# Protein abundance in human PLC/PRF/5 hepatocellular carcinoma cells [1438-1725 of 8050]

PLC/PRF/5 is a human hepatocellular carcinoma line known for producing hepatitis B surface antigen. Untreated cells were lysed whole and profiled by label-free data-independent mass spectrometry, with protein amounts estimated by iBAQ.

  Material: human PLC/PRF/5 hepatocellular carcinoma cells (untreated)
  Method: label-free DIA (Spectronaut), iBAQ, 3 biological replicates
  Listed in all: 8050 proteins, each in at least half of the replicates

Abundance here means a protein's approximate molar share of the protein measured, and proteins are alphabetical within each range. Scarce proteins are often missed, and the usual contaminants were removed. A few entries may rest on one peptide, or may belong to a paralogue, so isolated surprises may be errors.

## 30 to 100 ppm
  A1CF, APOBEC1 complementation factor
  ACAA2, 3-ketoacyl-CoA thiolase, mitochondrial
  ACBD3, Golgi resident protein GCP60
  ADAR, Double-stranded RNA-specific adenosine deaminase
  ADH6, Alcohol dehydrogenase 6
  ADK, Adenosine kinase
  AFG3L2, Mitochondrial inner membrane m-AAA protease component AFG3L2
  AHCYL2, Adenosylhomocysteinase 3
  AK1, Adenylate kinase isoenzyme 1
  ALCAM, CD166 antigen
  ALDH16A1, Aldehyde dehydrogenase family 16 member A1
  ALDH3A2, Aldehyde dehydrogenase family 3 member A2
  AP3M1, AP-3 complex subunit mu-1
  ARF5, ADP-ribosylation factor 5
  ARFGAP1, ADP-ribosylation factor GTPase-activating protein 1
  ARL2, ADP-ribosylation factor-like protein 2
  ARL8B, ADP-ribosylation factor-like protein 8B
  ASMTL, Probable bifunctional dTTP/UTP pyrophosphatase/methyltransferase protein
  ATP5F1D, ATP synthase F(1) complex subunit delta, mitochondrial
  ATP6V0D1, V-type proton ATPase subunit d 1
  ATP6V1B2, V-type proton ATPase subunit B, brain isoform
  AUP1, Lipid droplet-regulating VLDL assembly factor AUP1
  BAG6, Large proline-rich protein BAG6
  BAX, Apoptosis regulator BAX
  BCLAF1, Bcl-2-associated transcription factor 1
  BRD3, Bromodomain-containing protein 3
  BRIX1, Ribosome biogenesis protein BRX1 homolog
  BUD31, Protein BUD31 homolog
  BZW2, eIF5-mimic protein 1
  C2orf72, Uncharacterized protein C2orf72
  CAPN2, Calpain-2 catalytic subunit
  CARS1, Cysteine--tRNA ligase, cytoplasmic
  CAVIN2, Caveolae-associated protein 2
  CCAR2, Cell cycle and apoptosis regulator protein 2
  CCDC50, Coiled-coil domain-containing protein 50
  CDC5L, Cell division cycle 5-like protein
  CDK5RAP3, CDK5 regulatory subunit-associated protein 3
  CENPP, Centromere protein P
  CISD1, CDGSH iron-sulfur domain-containing protein 1
  CKS1B, Cyclin-dependent kinases regulatory subunit 1
  CLPTM1, Putative lipid scramblase CLPTM1
  CMC1, COX assembly mitochondrial protein homolog
  CNPY3, Protein canopy homolog 3
  COPS4, COP9 signalosome complex subunit 4
  COPS6, COP9 signalosome complex subunit 6
  COQ6, Ubiquinone biosynthesis monooxygenase COQ6, mitochondrial
  CPOX, Oxygen-dependent coproporphyrinogen-III oxidase, mitochondrial
  CPSF7, Cleavage and polyadenylation specificity factor subunit 7
  CSK, Tyrosine-protein kinase CSK
  CTBP2, C-terminal-binding protein 2
  CTNNB1, Catenin beta-1
  CTNNBL1, Beta-catenin-like protein 1
  CTPS2, CTP synthase 2
  CUTC, Copper homeostasis protein cutC homolog
  CYBA, Cytochrome b-245 light chain
  CYC1, Cytochrome c1, heme protein, mitochondrial
  CYP51A1, Lanosterol 14-alpha demethylase
  DAP3, Small ribosomal subunit protein mS29
  DDX42, ATP-dependent RNA helicase DDX42
  DERA, Deoxyribose-phosphate aldolase
  DLST, Dihydrolipoyllysine-residue succinyltransferase component of 2-oxoglutarate dehydrogenase complex, mitochondrial
  DNAJA3, DnaJ homolog subfamily A member 3, mitochondrial
  DNAJC10, DnaJ homolog subfamily C member 10
  DNAJC2, DnaJ homolog subfamily C member 2
  DNAJC7, DnaJ homolog subfamily C member 7
  DRAP1, Dr1-associated corepressor
  DSP, Desmoplakin
  DTNBP1, Dysbindin
  EHD1, EH domain-containing protein 1
  EMC2, ER membrane protein complex subunit 2
  EMD, Emerin
  ENAH, Protein enabled homolog
  ENOPH1, Enolase-phosphatase E1
  ENY2, Transcription and mRNA export factor ENY2
  FAH, Fumarylacetoacetase
  FAHD1, Oxaloacetate tautomerase FAHD1, mitochondrial
  FAHD2A, Oxaloacetate tautomerase FAHD2A, mitochondrial
  FAM136A, Protein FAM136A
  FKBP5, Peptidyl-prolyl cis-trans isomerase FKBP5
  FUBP3, Far upstream element-binding protein 3
  FUCA2, Plasma alpha-L-fucosidase
  GAR1, H/ACA ribonucleoprotein complex subunit 1
  GBE1, 1,4-alpha-glucan-branching enzyme
  GCH1, GTP cyclohydrolase 1
  GFPT2, Glutamine--fructose-6-phosphate aminotransferase [isomerizing] 2
  GFUS, GDP-L-fucose synthase
  GK, Glycerol kinase
  GLG1, Golgi apparatus protein 1
  GLS, Glutaminase kidney isoform, mitochondrial
  GMPPA, Mannose-1-phosphate guanylyltransferase regulatory subunit alpha
  GNL1, Guanine nucleotide-binding protein-like 1
  GNL3, Guanine nucleotide-binding protein-like 3
  GOSR1, Golgi SNAP receptor complex member 1
  GSN, Gelsolin
  GSTM2, Glutathione S-transferase Mu 2
  GTSF1, Gametocyte-specific factor 1
  HARS2, Histidine--tRNA ligase, mitochondrial
  HAS1, Hyaluronan synthase 1
  HAT1, Histone acetyltransferase type B catalytic subunit
  HDDC2, 5'-deoxynucleotidase HDDC2
  HDHD3, Haloacid dehalogenase-like hydrolase domain-containing protein 3
  HEXIM1, Protein HEXIM1
  HNMT, Histamine N-methyltransferase
  HNRNPH2, Heterogeneous nuclear ribonucleoprotein H2
  HS1BP3, HCLS1-binding protein 3
  HS2ST1, Heparan sulfate 2-O-sulfotransferase 1
  HSDL2, Hydroxysteroid dehydrogenase-like protein 2
  HSPA14, Heat shock 70 kDa protein 14
  IAH1, Isoamyl acetate-hydrolyzing esterase 1 homolog
  ILK, Scaffold protein ILK
  ILVBL, 2-hydroxyacyl-CoA lyase 2
  IRAG2, Inositol 1,4,5-triphosphate receptor associated 2
  ITPA, Inosine triphosphate pyrophosphatase
  JPT1, Jupiter microtubule associated homolog 1
  KATNA1, Katanin p60 ATPase-containing subunit A1
  KPNA4, Importin subunit alpha-3
  LEMD2, LEM domain-containing protein 2
  LGALS3BP, Galectin-3-binding protein
  LIMA1, LIM domain and actin-binding protein 1
  LPP, Lipoma-preferred partner
  LSM1, U6 snRNA-associated Sm-like protein LSm1
  LSM12, Protein LSM12
  LSM8, U6 snRNA-associated Sm-like protein LSm8
  LUC7L, Putative RNA-binding protein Luc7-like 1
  LYAR, Cell growth-regulating nucleolar protein
  MAGT1, Dolichyl-diphosphooligosaccharide--protein glycosyltransferase subunit MAGT1
  MAOA, Amine oxidase [flavin-containing] A
  MID1, E3 ubiquitin-protein ligase Midline-1
  MIX23, Protein MIX23
  MRPL13, Large ribosomal subunit protein uL13m
  MRPL23, Large ribosomal subunit protein uL23m
  MRPL24, Large ribosomal subunit protein uL24m
  MRPL38, Large ribosomal subunit protein mL38
  MRPL4, Large ribosomal subunit protein uL4m
  MRPL41, Large ribosomal subunit protein mL41
  MRPL49, Large ribosomal subunit protein mL49
  MRPL58, Large ribosomal subunit protein mL62
  MRPS21, Small ribosomal subunit protein bS21m
  MRPS22, Small ribosomal subunit protein mS22
  MRPS27, Small ribosomal subunit protein mS27
  MRPS33, Small ribosomal subunit protein mS33
  MRPS6, Small ribosomal subunit protein bS6m
  MSH6, DNA mismatch repair protein Msh6
  MT-ATP8, ATP synthase F(0) complex subunit 8
  MTHFD2, Bifunctional methylenetetrahydrofolate dehydrogenase/cyclohydrolase, mitochondrial
  MTREX, Exosome RNA helicase MTR4
  NASP, Nuclear autoantigenic sperm protein
  NAT10, RNA cytidine acetyltransferase
  NDUFA12, NADH dehydrogenase [ubiquinone] 1 alpha subcomplex subunit 12
  NDUFA2, NADH dehydrogenase [ubiquinone] 1 alpha subcomplex subunit 2
  NDUFA6, NADH dehydrogenase [ubiquinone] 1 alpha subcomplex subunit 6
  NDUFAF2, NADH dehydrogenase [ubiquinone] 1 alpha subcomplex assembly factor 2
  NDUFAF3, NADH dehydrogenase [ubiquinone] 1 alpha subcomplex assembly factor 3
  NDUFB1, NADH dehydrogenase [ubiquinone] 1 beta subcomplex subunit 1
  NDUFB9, NADH dehydrogenase [ubiquinone] 1 beta subcomplex subunit 9
  NDUFS5, NADH dehydrogenase [ubiquinone] iron-sulfur protein 5
  NHP2, H/ACA ribonucleoprotein complex subunit 2
  NOL7, U3 small nucleolar RNA-associated protein NOL7
  NOMO2, BOS complex subunit NOMO2
  NOP16, Nucleolar protein 16
  NPLOC4, Nuclear protein localization protein 4 homolog
  NR2C2AP, Nuclear receptor 2C2-associated protein
  NSDHL, Sterol-4-alpha-carboxylate 3-dehydrogenase, decarboxylating
  NT5C3A, Cytosolic 5'-nucleotidase 3A
  NT5DC1, 5'-nucleotidase domain-containing protein 1
  NTPCR, Cancer-related nucleoside-triphosphatase
  NUFIP2, FMR1-interacting protein NUFIP2
  NUP93, Nuclear pore complex protein Nup93
  OGDH, 2-oxoglutarate dehydrogenase complex component E1
  P4HA1, Prolyl 4-hydroxylase subunit alpha-1
  PACSIN2, Protein kinase C and casein kinase substrate in neurons protein 2
  PARD6B, Partitioning defective 6 homolog beta
  PARP1, Poly [ADP-ribose] polymerase 1
  PDCL3, Phosducin-like protein 3
  PFDN4, Prefoldin subunit 4
  PFKM, ATP-dependent 6-phosphofructokinase, muscle type
  PGRMC1, Membrane-associated progesterone receptor component 1
  PHPT1, 14 kDa phosphohistidine phosphatase
  PIP4K2C, Phosphatidylinositol 5-phosphate 4-kinase type-2 gamma
  PLAA, Phospholipase A-2-activating protein
  PLBD2, Putative phospholipase B-like 2
  PLD3, 5'-3' exonuclease PLD3
  PLEC, Plectin
  PLS1, Plastin-1
  PNN, Pinin
  POFUT1, GDP-fucose protein O-fucosyltransferase 1
  POLR1C, DNA-directed RNA polymerases I and III subunit RPAC1
  POLR2H, DNA-directed RNA polymerases I, II, and III subunit RPABC3
  PON3, Serum paraoxonase/lactonase 3
  PPA2, Inorganic pyrophosphatase 2, mitochondrial
  PPID, Peptidyl-prolyl cis-trans isomerase D
  PPIF, Peptidyl-prolyl cis-trans isomerase F, mitochondrial
  PPIH, Peptidyl-prolyl cis-trans isomerase H
  PPME1, Protein phosphatase methylesterase 1
  PPP1R2, Protein phosphatase inhibitor 2
  PPP2R1B, Serine/threonine-protein phosphatase 2A 65 kDa regulatory subunit A beta isoform
  PPP4C, Serine/threonine-protein phosphatase 4 catalytic subunit
  PPP6C, Serine/threonine-protein phosphatase 6 catalytic subunit
  PRCP, Lysosomal Pro-X carboxypeptidase
  PREB, Guanine nucleotide-exchange factor SEC12
  PRKAR2A, cAMP-dependent protein kinase type II-alpha regulatory subunit
  PRPF40A, Pre-mRNA-processing factor 40 homolog A
  PRXL2A, Peroxiredoxin-like 2A
  PSAP, Prosaposin
  PTPA, Serine/threonine-protein phosphatase 2A activator
  PTPN11, Tyrosine-protein phosphatase non-receptor type 11
  PUDP, Pseudouridine-5'-phosphatase
  PYGB, Glycogen phosphorylase, brain form
  QNG1, Queuosine 5'-phosphate N-glycosylase/hydrolase
  RAB9A, Ras-related protein Rab-9A
  RAD50, DNA repair protein RAD50
  RALA, Ras-related protein Ral-A
  RFC5, Replication factor C subunit 5
  RPA1, Replication protein A 70 kDa DNA-binding subunit
  RPA2, Replication protein A 32 kDa subunit
  RRAS, Ras-related protein R-Ras
  RRM2, Ribonucleoside-diphosphate reductase subunit M2
  RRP1B, Ribosomal RNA processing protein 1 homolog B
  RTCA, RNA 3'-terminal phosphate cyclase
  SAMM50, Sorting and assembly machinery component 50 homolog
  SART3, Spliceosome associated factor 3, U4/U6 recycling protein
  SCFD1, Sec1 family domain-containing protein 1
  SEC13, Protein SEC13 homolog
  SEC61A1, Protein transport protein Sec61 subunit alpha isoform 1
  SERPINB9, Serpin B9
  SF3A2, Splicing factor 3A subunit 2
  SFXN3, Sideroflexin-3
  SIGMAR1, Sigma non-opioid intracellular receptor 1
  SKIC8, Superkiller complex protein 8
  SLC25A24, Mitochondrial adenyl nucleotide antiporter SLC25A24
  SLC35B2, Adenosine 3'-phospho 5'-phosphosulfate transporter 1
  SMU1, WD40 repeat-containing protein SMU1
  SNRPB2, U2 small nuclear ribonucleoprotein B''
  SNRPF, Small nuclear ribonucleoprotein F
  SNW1, SNW domain-containing protein 1
  SORD, Sorbitol dehydrogenase
  SPRYD4, SPRY domain-containing protein 4
  SRP54, Signal recognition particle subunit SRP54
  SRSF5, Serine/arginine-rich splicing factor 5
  STARD10, START domain-containing protein 10
  STOM, Stomatin
  STT3B, Dolichyl-diphosphooligosaccharide--protein glycosyltransferase subunit STT3B
  STX7, Syntaxin-7
  SUPT4H1, Transcription elongation factor SPT4
  TAPBP, Tapasin
  TBC1D15, TBC1 domain family member 15
  TBL2, Transducin beta-like protein 2
  TIAL1, Nucleolysin TIAR
  TIMM23, Mitochondrial import inner membrane translocase subunit Tim23
  TMED4, Transmembrane emp24 domain-containing protein 4
  TMED7, Transmembrane emp24 domain-containing protein 7
  TMEM126A, Transmembrane protein 126A
  TMEM214, Transmembrane protein 214
  TMOD3, Tropomodulin-3
  TOMM20, Mitochondrial import receptor subunit TOM20 homolog
  TPM1, Tropomyosin alpha-1 chain
  TPMT, Thiopurine S-methyltransferase
  TPR, Nucleoprotein TPR
  TRAPPC3, Trafficking protein particle complex subunit 3
  TSNAX, Translin-associated protein X
  TSR1, Pre-rRNA-processing protein TSR1 homolog
  TTC9C, Tetratricopeptide repeat protein 9C
  TUBG1, Tubulin gamma-1 chain
  TXLNA, Alpha-taxilin
  TYMS, Thymidylate synthase
  UBA6, Ubiquitin-like modifier-activating enzyme 6
  UBAP2, Ubiquitin-associated protein 2
  UBE2E3, Ubiquitin-conjugating enzyme E2 E3
  UBE2G2, Ubiquitin-conjugating enzyme E2 G2
  UBE2H, Ubiquitin-conjugating enzyme E2 H
  UBE2V2, Ubiquitin-conjugating enzyme E2 variant 2
  UBL4A, Ubiquitin-like protein 4A
  UBL5, Ubiquitin-like protein 5
  UBTF, Nucleolar transcription factor 1
  UNC45A, Protein unc-45 homolog A
  VAMP3, Vesicle-associated membrane protein 3
  VKORC1L1, Vitamin K epoxide reductase complex subunit 1-like protein 1
  VPS4B, Vacuolar protein sorting-associated protein 4B
  WASHC3, WASH complex subunit 3
  WASL, Actin nucleation-promoting factor WASL
  WBP2, WW domain-binding protein 2
  WDR12, Ribosome biogenesis protein WDR12
  WDR77, Methylosome protein WDR77
  XRN2, 5'-3' exoribonuclease 2
  YBX3, Y-box-binding protein 3
  YTHDF3, YTH domain-containing family protein 3
  ZC3H15, Zinc finger CCCH domain-containing protein 15
  ZMPSTE24, CAAX prenyl protease 1 homolog